Gossypium hirsutum LOC107899418 (Late embryogenesis abundant protein D-34-like)

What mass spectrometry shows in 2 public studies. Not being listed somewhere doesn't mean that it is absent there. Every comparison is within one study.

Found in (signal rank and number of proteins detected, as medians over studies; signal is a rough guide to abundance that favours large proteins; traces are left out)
pollen, binucleate microspore stage | no. 610 of 4500 (1 study)
pollen | no. 470 of 810 (1 study)
pollen, uninucleate microspore stage | no. 1100 of 4400 (1 study)
pollen, tetrad stage | no. 2800 of 4400 (1 study)